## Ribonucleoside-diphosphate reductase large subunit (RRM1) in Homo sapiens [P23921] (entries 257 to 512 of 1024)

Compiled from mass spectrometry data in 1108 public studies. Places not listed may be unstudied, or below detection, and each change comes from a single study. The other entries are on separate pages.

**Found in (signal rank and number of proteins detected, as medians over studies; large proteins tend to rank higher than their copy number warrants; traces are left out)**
  hematopoietic stem cells  #810 of 3500 (1 study)
  gastric cancer cell lines  #1200 of 7500 (1 study)
  B-ALL cells  #590 of 1800 (1 study)
  iPSC-derived retinal pigment epithelium  #1200 of 7600 (1 study)
  SW1463 cells  #1300 of 8600 (1 study)
  Caki-1 cells  #810 of 3400 (1 study)
  RD cells  #1200 of 7700 (2 studies, 1200 to 1300)
  MKN cells  #660 of 2200 (1 study)
  cerebral organoids  #1000 of 5400 (9 studies, middle half 770 to 1200)
  C-33 A cells  #520 of 1400 (1 study)
  meibomian gland carcinoma cells  #870 of 3800 (1 study)
  MCF-7 cells  #970 of 4600 (31 studies, middle half 570 to 1200)
  iPSC-derived neural stem cells  #550 of 1500 (1 study)
  Panc-1 cells  #1100 of 5600 (8 studies, middle half 920 to 1300)
  fibroblasts  #1100 of 5700 (6 studies, 700 to 2400)
  T24 cells  #790 of 3000 (3 studies, 280 to 1400)
  SCC61 cells  #830 of 3300 (1 study)
  cultured cancer cells  #1300 of 8300 (1 study)
  MIA PaCa-2 cells  #1100 of 5200 (11 studies, middle half 570 to 1200)
  HMC3 cells  #1300 of 8100 (2 studies, 450 to 2200)
  Huh7 cells  #1300 of 7300 (10 studies, middle half 830 to 1900)
  Burkitt lymphoma tumor  #1000 of 4900 (1 study)
  NCI-H1650 cells  #850 of 3300 (1 study)
  iPSC-derived neural stem cells (Homo sapiens with Zika virus)  #570 of 1500 (1 study)
  KM12L4a cells  #1100 of 5600 (1 study)
  SET-2 cells  #1100 of 5900 (1 study)
  MelJuSo cells  #1100 of 5000 (2 studies, 740 to 1400)
  OVCAR-8 cells  #1200 of 6000 (3 studies, 510 to 1500)
  ECRF24 cells  #860 of 3300 (1 study)
  KYSE-270 cells  #1400 of 8300 (1 study)
  HFFF-TERT fibroblasts (Homo sapiens with human cytomegalovirus)  #1100 of 5800 (1 study)
  BxPC-3 cells  #880 of 3400 (2 studies, 870 to 880)
  PC-3 and PC-3M cells  #770 of 2600 (1 study)
  PNT1A cells  #1100 of 5300 (1 study)
  glioblastoma cells  #1200 of 6400 (5 studies, 340 to 3300)
  IMR-32 cells  #850 of 3200 (1 study)
  SQ20B cells  #860 of 3200 (1 study)
  H4 neuroglioma cells  #900 of 3500 (1 study)
  AC16 cells  #1200 of 6500 (2 studies, 1100 to 1300)
  trophoblast stem cells  #1100 of 5200 (2 studies, 1000 to 1200)
  TT cells  #1400 of 8100 (1 study)
  pelvis bone marrow  #1100 of 5500 (1 study)
  aortic endothelial cells  #1200 of 6100 (2 studies, 820 to 1600)
  luminal progenitor cells  #1200 of 5800 (1 study)
  Huh7 cells (Homo sapiens with Severe acute respiratory syndrome coronavirus 2)  #1200 of 5900 (2 studies, 700 to 1700)
  HPB-ALL cells  #880 of 3200 (1 study)
  iPSC-derived neural stem cells (Homo sapiens with Dengue virus)  #600 of 1500 (1 study)
  HUVEC  #1200 of 6300 (6 studies, 820 to 2600)
  H4 cells  #1100 of 5100 (1 study)
  MEG-01 cells  #1300 of 7400 (1 study)
  NCI-H2030 cells  #1200 of 5600 (2 studies, 1100 to 1200)
  retinal pigment epithelium  #1300 of 7100 (1 study)
  DU145 cells  #1200 of 6200 (2 studies, 1100 to 1400)
  astrocytes  #1000 of 4000 (3 studies, 300 to 2000)
  pericytes (Homo sapiens with Human immunodeficiency virus 1 with Severe acute respiratory syndrome coronavirus 2)  #1300 of 6500 (1 study)
  NCI-H1975 cells  #1200 of 5500 (2 studies, 520 to 1800)
  pericytes  #1300 of 6500 (1 study)
  SU-DIPGXIII cells  #820 of 2600 (1 study)
  iPSC-derived myoblasts  #1200 of 5700 (1 study)
  urothelial tumoroids  #1000 of 3800 (1 study)
  SiHa cells (Homo sapiens with Human papillomavirus type 16)  #1000 of 3900 (1 study)
  fibroblasts (Homo sapiens with human cytomegalovirus)  #1300 of 6600 (1 study)
  NUGC cells  #770 of 2200 (1 study)
  Huh7 xenograft tumor (Homo sapiens with Mus musculus)  #1100 of 4400 (1 study)
  PC-3 cells  #1200 of 5800 (10 studies, middle half 870 to 1600)
  TIG-3 cells  #1300 of 6700 (1 study)
  MDA-MB-231 cells  #1100 of 4600 (36 studies, middle half 670 to 1500)
  red blood cells  #480 of 840 (1 study)
  MM.1S cells  #1300 of 5900 (7 studies, 290 to 2800)
  naive pluripotent stem cells  #1100 of 4300 (1 study)
  imBMEP-A cells  #990 of 3500 (1 study)
  DKFZ-BT66 cells  #1300 of 5700 (1 study)
  T cells  #1000 of 3900 (6 studies, 550 to 1400)
  enteroids  #1300 of 6300 (1 study)
  dermal lymphatic endothelial cells  #1100 of 4600 (1 study)
  podocytes  #870 of 2700 (2 studies, 820 to 920)
  CD34+ bone marrow cells  #1100 of 4100 (1 study)
  A375 cells  #1300 of 5900 (14 studies, middle half 790 to 1400)
  UPMD2 cells  #950 of 3200 (1 study)
  HT-1080 cells  #1200 of 5000 (5 studies, 910 to 1800)
  A-498 cells  #1200 of 5300 (2 studies, 1000 to 1500)
  HEL92.1.7 cells  #1300 of 5800 (1 study)
  SF188 cells  #900 of 2800 (1 study)
  kidney endothelial cells  #1600 of 8500 (1 study)
  MCF10A cells  #1200 of 4500 (8 studies, middle half 1000 to 1400)
  OCI-AML3 cells  #1100 of 4300 (3 studies, 890 to 1300)
  KCNR cells  #1600 of 8700 (1 study)
  acute myeloid leukemia cells  #1100 of 4300 (1 study)
  triple-negative breast cancer cells  #830 of 2300 (1 study)
  iPSC-derived cardiomyocyte differentiation culture  #1100 of 4400 (1 study)
  SK-N-BE(2)-C cells  #1200 of 4700 (1 study)
  ARPE-19 cells  #1400 of 6600 (2 studies, 1100 to 1700)
  trophectoderm-like cells  #1600 of 8600 (1 study)
  LX-2 cells  #1500 of 7300 (2 studies, 1400 to 1700)
  NCI-H929 cells  #1600 of 8500 (1 study)
  Expi293F cells  #1000 of 3400 (1 study)
  KM12SM cells  #1500 of 6700 (1 study)
  SUIT-2.028 cells  #750 of 1700 (1 study)
  cortical organoids  #1300 of 4800 (5 studies, 410 to 1500)
  786-O cells  #620 of 1200 (2 studies, 150 to 1100)
  vertebra bone marrow  #1300 of 5400 (1 study)
  hTERT-BJ-5ta fibroblasts  #870 of 2300 (1 study)
  OSU-CLL cells  #520 of 840 (1 study)
  urothelial tumor cells  #1100 of 3700 (1 study)
  BT-20 cells  #1400 of 6000 (2 studies, 940 to 1900)
  pericytes (Homo sapiens with Severe acute respiratory syndrome coronavirus 2)  #1500 of 6500 (1 study)
  UPMM3 cells  #1000 of 3200 (1 study)
  A431 cells  #1400 of 6200 (4 studies, 870 to 2300)
  brainstem organoids  #1000 of 3000 (1 study)
  LPS141 cells  #1500 of 6600 (1 study)
  midbrain organoids  #1200 of 4400 (2 studies, 1100 to 1400)
  LN-18 cells  #880 of 2300 (1 study)
  DKFZ-BT40 cells  #1400 of 5600 (1 study)
  dermal microvascular endothelial cells  #1500 of 6700 (2 studies, 980 to 2100)
  medulloblastoma  #1600 of 7700 (2 studies, 1500 to 1800)
  lung endothelial cells  #1700 of 8500 (1 study)
  HUVEC-CS cells  #1400 of 5900 (1 study)
  HD-MB03 cells  #1200 of 4300 (2 studies, 1000 to 1500)
  colon organoids  #1400 of 5400 (2 studies, 820 to 1900)
  PL45 cells  #940 of 2500 (1 study)
  HFFF2 cells  #1600 of 6700 (1 study)
  AML cells  #1500 of 5800 (4 studies, 440 to 3600)
  lung microvascular endothelial cells  #1300 of 4600 (1 study)
  SK-MEL-28 cells  #2000 of 11000 (1 study)
  NCI-H292 cells  #870 of 2000 (1 study)
  kidney tubular epithelial cells  #1900 of 9200 (1 study)
  DAOY cells  #1500 of 5900 (2 studies)
  umbilical vein endothelial cells  #1200 of 4100 (6 studies, 550 to 1800)
  RPTEC/TERT1 cells  #1100 of 3300 (2 studies, 1000 to 1300)
  lentoid bodies  #1800 of 8700 (1 study)
  low-density neutrophils  #1100 of 3200 (1 study)
  CD4+ CAR-T cells  #1400 of 5100 (1 study)
  patient-derived glioblastoma cells  #1300 of 4100 (1 study)
  mesenchymal stem cells  #1700 of 6900 (2 studies, 1100 to 2200)
  HFE145 cells  #980 of 2400 (1 study)
  iPSC-derived cardioids  #1400 of 4600 (1 study)
  medulloblastoma tumor  #1800 of 8300 (1 study)
  Calu-3 cells (Homo sapiens with Severe acute respiratory syndrome coronavirus 2)  #1700 of 7400 (3 studies, 1300 to 5000)
  choroid plexus organoids  #1600 of 6300 (1 study)
  OVCAR-3 cells  #1900 of 8700 (2 studies, 950 to 2900)
  iPSC-derived cardiomyocytes  #1600 of 6000 (7 studies, 470 to 3100)
  CD34+ hematopoietic stem/progenitor cells  #1700 of 7000 (1 study)
  OE33 cells  #1400 of 4600 (2 studies, 980 to 1800)
  OVSAHO cells  #1400 of 5000 (1 study)
  dermal fibroblasts  #1600 of 5700 (8 studies, middle half 920 to 2400)
  prostate cancer organoids  #1700 of 7100 (1 study)
  A375R cells  #1600 of 5600 (1 study)
  granulosa cells  #1400 of 4600 (1 study)
  ME-1 cells  #1600 of 5800 (1 study)
  H1299 cells  #1800 of 7300 (3 studies, 1600 to 2300)
  cholangiocytes  #1800 of 7500 (1 study)
  RCC4 cells  #1700 of 6300 (1 study)
  HepG2 cells  #1700 of 6200 (19 studies, middle half 1100 to 2200)
  induced neurons  #1700 of 6700 (4 studies, 1300 to 3000)
  KM12C cells  #1800 of 6800 (1 study)
  pluripotent stem cells  #1600 of 5600 (1 study)
  UMRC-2 cells  #1000 of 2400 (1 study)
  BT40 cells  #1500 of 4600 (1 study)
  SK-MEL-239 cells  #1500 of 4700 (1 study)
  U251 cells  #1600 of 5400 (3 studies, 1600 to 1800)
  testis  #1600 of 5700 (1 study)
  pluripotent stem cell-derived neurons  #1400 of 4100 (1 study)
  PANC-1 and stellate cell co-culture  #1000 of 2200 (1 study)
  2102Ep cells  #1200 of 3200 (1 study)
  VCaP cells  #1700 of 6300 (2 studies, 930 to 2500)
  HFF-1 cells (Homo sapiens with Human betaherpesvirus 5)  #1600 of 5100 (1 study)
  NCI-H660 cells  #2100 of 9500 (1 study)
  cancer-associated fibroblasts  #1800 of 6700 (2 studies, 740 to 2800)
  LP-1 cells  #2000 of 8100 (1 study)
  SiHa cells  #830 of 1400 (1 study)
  HFFF-TERT fibroblasts (Homo sapiens with Human betaherpesvirus 5)  #1800 of 7000 (2 studies, 1700 to 1900)
  AGS cells  #1600 of 5300 (3 studies, 1400 to 2300)
  liver sinusoidal endothelial cells  #1800 of 6800 (1 study)
  organotypic epidermis  #1800 of 6700 (1 study)
  ACHN cells  #1300 of 3400 (1 study)
  SK-MEL-2 cells  #1800 of 6600 (1 study)
  NCH82 cells  #1100 of 2600 (1 study)
  JSQ-3 cells  #1300 of 3300 (1 study)
  HPDE cells  #1100 of 2500 (1 study)
  HCC1937 cells  #1400 of 4100 (1 study)
  GAMG cells  #1900 of 7000 (2 studies, 1600 to 2200)
  WM-266-4 cells  #1100 of 2500 (1 study)
  SK-N-SH cells (Homo sapiens with Severe acute respiratory syndrome coronavirus 2)  #1600 of 4600 (1 study)
  teratoma  #1300 of 3400 (1 study)
  HepAD38 cells  #1500 of 4400 (1 study)
  trophectoderm stem cells  #1300 of 3000 (1 study)
  OMM2.5 cells  #1300 of 3400 (1 study)
  CD8+ T cells  #1200 of 2900 (1 study)
  pelvis  #1700 of 5400 (1 study)
  cortical neurons  #1100 of 2200 (1 study)
  HEK293T cells (Homo sapiens with Severe acute respiratory syndrome coronavirus 2)  #1700 of 5200 (1 study)
  RT-112 cells  #1200 of 2600 (2 studies, 640 to 1700)
  NB4 cells  #1600 of 4900 (2 studies, 1500 to 1800)
  SUIT-2 cells  #1100 of 2300 (2 studies, 960 to 1300)
  CD8+ CAR-T cells  #1900 of 6400 (1 study)
  lung  #2200 of 8800 (3 studies, 2100 to 3300)
  astrocytes (Homo sapiens with Severe acute respiratory syndrome coronavirus 2)  #1800 of 5600 (1 study)
  pancreatic duct-like organoids  #1700 of 5200 (2 studies, 1600 to 1900)
  HFF-1 cells  #1600 of 4700 (4 studies, 1100 to 1900)
  LNCaP-abl cells  #1000 of 1900 (1 study)
  foreskin fibroblasts  #1300 of 3000 (3 studies, 1000 to 1700)
  HPAF-II cells  #1400 of 3400 (2 studies, 1100 to 1700)
  SNU-387 cells  #1900 of 6300 (2 studies, 1000 to 2800)
  THP-1 macrophages (Homo sapiens with Vaccinia virus)  #2100 of 7200 (1 study)
  HK-2 cells  #1700 of 4600 (2 studies, 1300 to 2000)
  skin fibroblasts  #1600 of 4300 (8 studies, middle half 1200 to 1900)
  double-positive cells  #1900 of 5800 (1 study)
  gingival fibroblasts (Homo sapiens with Human alphaherpesvirus 1)  #1800 of 5200 (1 study)
  OPM-2 cells  #2200 of 8100 (1 study)
  OV231 cells  #2100 of 7200 (1 study)
  PSN1 cells  #2400 of 8900 (1 study)
  MNT-1 cells  #1900 of 5800 (2 studies, 1200 to 2600)
  SK-N-SH cells  #1500 of 3300 (1 study)
  placenta barrier model  #2100 of 7000 (1 study)
  NBL-S cells  #1600 of 3900 (1 study)
  aortic smooth muscle cells  #1900 of 5300 (1 study)
  astrocytes (Homo sapiens with Human immunodeficiency virus 1 with Severe acute respiratory syndrome coronavirus 2)  #1900 of 5600 (1 study)
  MD55A3 cells  #2300 of 7700 (1 study)
  colorectal cancer organoids  #2100 of 6300 (2 studies, 810 to 3300)
  H441 cells  #2300 of 7700 (2 studies, 1900 to 2600)
  HGEK-16 gingival keratinocytes (Homo sapiens with Aggregatibacter actinomycetemcomitans)  #1500 of 3300 (1 study)
  iPSC-derived cortical neurons  #1900 of 5500 (2 studies, 790 to 3100)
  adipose-derived stem cells  #1500 of 3100 (1 study)
  92-1 cells  #1400 of 2900 (1 study)
  HSMM-C3 cells  #1700 of 4100 (1 study)
  jejunal enteroids  #2200 of 6700 (1 study)
  HGEK-16 gingival keratinocytes (Homo sapiens with Aggregatibacter aphrophilus)  #1500 of 3300 (1 study)
  KURAMOCHI cells  #1900 of 5100 (1 study)
  induced regulatory T cells  #1600 of 3500 (1 study)
  keratinocytes  #1700 of 4100 (4 studies, 740 to 2000)
  melanoma  #2300 of 7400 (2 studies, 720 to 3900)
  colorectal tumor  #1900 of 5100 (4 studies, 1500 to 2400)
  HGEK-16 gingival keratinocytes  #1500 of 3100 (1 study)
  myotubes  #1600 of 3500 (2 studies, 920 to 2300)
  vertebra  #2100 of 5700 (1 study)
  H1792 cells  #1500 of 2900 (1 study)
  stem cell-derived cardiomyocyte aggregates  #1700 of 4000 (1 study)
  Hs 766T cells  #1400 of 2400 (2 studies, 1000 to 1700)
  KM12 cells  #2100 of 5500 (2 studies, 2000 to 2100)
  HGEK-16 gingival keratinocytes (Homo sapiens with Aggregatibacter aphrophilus with Aggregatibacter actinomycetemcomitans)  #1600 of 3300 (1 study)
  NCI-H838 cells  #1600 of 3100 (1 study)
  cardiac endothelial cells  #2600 of 8400 (1 study)
  BJ fibroblasts  #1400 of 2500 (1 study)
  iPSC-derived neurons  #2300 of 6800 (6 studies, 580 to 4000)
  mobilized peripheral blood CD34+ cells  #2600 of 8300 (1 study)
  skull bone marrow  #1900 of 4300 (1 study)
  KGN cells  #1800 of 4100 (3 studies, 1800 to 3100)
  HFF-1 cells (Homo sapiens with Monkeypox virus)  #1600 of 3000 (1 study)
  NLF cells  #1700 of 3600 (1 study)
  Hs 578T cells  #2200 of 5600 (2 studies, 760 to 3600)
  intrahepatic cholangiocarcinoma cell lines  #1500 of 2700 (1 study)
  esophagus  #2200 of 5900 (2 studies, 1700 to 2700)
  pleura  #2200 of 5500 (1 study)
  iPSC-derived astrocytes  #2400 of 6900 (3 studies, 2300 to 2800)
  skin organoid epidermis  #2500 of 7100 (1 study)
  bone marrow mesenchymal progenitor cells  #1700 of 3500 (1 study)